# Timm44, Mitochondrial import inner membrane translocase subunit TIM44, Rattus norvegicus [O35094]

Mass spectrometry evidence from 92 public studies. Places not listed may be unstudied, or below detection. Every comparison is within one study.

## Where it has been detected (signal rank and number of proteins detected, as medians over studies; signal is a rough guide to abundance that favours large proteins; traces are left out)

• left ventricle [no. 380 of 5400 (1 study)]
• kidney tubules [no. 530 of 5900 (1 study)]
• R28 cells [no. 450 of 4200 (1 study)]
• right ventricle [no. 410 of 3200 (2 studies, 340 to 480)]
• INS-1 cells [no. 570 of 5000 (1 study)]
• spinal cord [no. 600 of 5500 (4 studies, 150 to 1900)]
• heart left ventricle [no. 490 of 3300 (5 studies, 290 to 610)]
• cardiomyocytes [no. 510 of 3500 (4 studies, 420 to 1100)]
• spermatocytes [no. 600 of 4300 (1 study)]
• INS-1 832/13 cells [no. 560 of 3200 (1 study)]
• heart [no. 450 of 2100 (14 studies, middle half 330 to 590)]
• spermatids [no. 660 of 4200 (1 study)]
• nucleus accumbens [no. 780 of 5900 (2 studies, 710 to 860)]
• glomerulus [no. 840 of 6200 (1 study)]
• right atrium [no. 840 of 5700 (1 study)]
• left atrium [no. 850 of 5600 (1 study)]
• Sertoli cells [no. 820 of 4400 (1 study)]
• cardiomyocyte-neuron co-culture [no. 640 of 2500 (1 study)]
• atrial cardiomyocytes [no. 870 of 4400 (1 study)]
• heart ventricle [no. 620 of 2100 (1 study)]
• oligodendrocyte precursor cells [no. 830 of 3400 (1 study)]
• lateral septum [no. 910 of 3800 (1 study)]
• cultured neuronal cells [no. 1200 of 6300 (1 study)]
• primitive heart tube [no. 1400 of 7100 (1 study)]
• INS-1E cells [no. 1300 of 6300 (2 studies, 1100 to 1500)]
• liver [no. 940 of 3300 (12 studies, middle half 870 to 1200)]
• kidney [no. 1000 of 4000 (6 studies, 860 to 1700)]
• cardiac fibroblasts [no. 870 of 2800 (1 study)]
• heart primordium [no. 1400 of 7200 (1 study)]
• medial prefrontal cortex [no. 1200 of 4500 (1 study)]
• neurointermediate lobe of pituitary [no. 1700 of 7400 (2 studies, 1600 to 1800)]
• frontal cortex [no. 1500 of 5800 (2 studies, 1400 to 1600)]
• RCS cells [no. 1200 of 3400 (1 study)]
• hippocampus [no. 1400 of 4400 (9 studies, middle half 930 to 2000)]
• PC12 cells [no. 1300 of 3600 (1 study)]
• cortical neurons [no. 1500 of 4700 (1 study)]
• prostate [no. 1400 of 3900 (1 study)]
• muscle [no. 870 of 1400 (1 study)]
• bone marrow mesenchymal stromal cells [no. 2000 of 7300 (1 study)]
• testis [no. 1400 of 3000 (4 studies, 1200 to 2300)]
• primary hepatocytes [no. 1200 of 2200 (1 study)]
• NR8383 cells [no. 1600 of 3700 (2 studies, 920 to 2300)]
• brain [no. 1600 of 3200 (7 studies, 1100 to 2300)]
• cerebral cortex [no. 1800 of 3900 (1 study)]
• spleen [no. 1600 of 2600 (1 study)]
• skeletal muscle [no. 1500 of 2600 (2 studies, 760 to 2300)]
• medial amygdala [no. 2100 of 4500 (1 study)]
• astrocytes [no. 2000 of 3700 (1 study)]
• neocortex [no. 1900 of 3300 (1 study)]
• ovary [no. 1700 of 2400 (1 study)]
• lung [no. 2400 of 5100 (3 studies, 1800 to 3100)]
• thymus [no. 2200 of 3800 (1 study)]
• trigeminal ganglion [no. 2600 of 4800 (1 study)]
• cerebellar white matter [no. 2600 of 4900 (1 study)]
• cerebellum molecular layer [no. 3000 of 5100 (1 study)]
• submandibular gland [no. 2900 of 4700 (1 study)]

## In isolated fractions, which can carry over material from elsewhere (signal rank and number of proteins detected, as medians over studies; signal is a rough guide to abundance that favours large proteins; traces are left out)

• right ventricle, mitochondria [no. 220 of 2500 (1 study)]
• INS-1E cells, membranes [no. 680 of 9300 (1 study)]
• cultured neurons, membranes [no. 450 of 2300 (1 study)]
• frontal cortex, synaptosomes [no. 920 of 6700 (1 study)]
• L6 myoblasts, membranes [no. 1300 of 6200 (1 study)]

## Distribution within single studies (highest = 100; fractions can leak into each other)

• left ventricle 100, right ventricle 77, left atrium 32, right atrium 29
• heart 100, kidney 60, skeletal muscle 53, liver 49, down to lung 10
• kidney 100, testis 60, skeletal muscle 44, lung 34
• fractions of INS-1E cells: membranes 100, whole 39, nucleus 15

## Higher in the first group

• angiotumoroids of primary rat breast tumor cells co-cultured with adipose-derived microvascular fragments in low-attachment culture vs spheroids of rat adipose-derived microvascular fragments grown in low-attachment culture | angiotumoroid (tumor cells plus microvascular fragments) vs microvascular fragment spheroid | 1.7× (n=4)
• membrane-enriched fraction of rat L6 myoblast cell line differentiated into myotubes | 7-day myotubes vs undifferentiated myoblasts | 1.4× (n=3)

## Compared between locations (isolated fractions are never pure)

• Rattus norvegicus | cardiac fibroblasts vs cardiomyocytes | 2.1× lower (n=3)
• Rattus norvegicus INS-1E cells | membrane fraction vs total lysate | 2× higher (n=3)
• Rattus norvegicus INS-1E cells | nucleus vs total lysate | 2.7× lower (n=3)
• Rattus norvegicus | kidney vs lung | 6.3× higher (n=8, technical repeats)
• Rattus norvegicus | tubules vs glomeruli, after ex vivo perifusion | 2.5× higher (n=3)
• heart tissue of rats | left atrium vs left ventricle | 3.2× lower (n=3)
• Rattus norvegicus | lung vs kidney | 3.1× lower (n=4)
• heart tissue of rats | right atrium vs right ventricle | 2.6× lower (n=3)
• Rattus norvegicus | leg muscle vs kidney | 2.1× lower (n=4)
• Rattus norvegicus | testis vs kidney | 1.6× lower (n=4)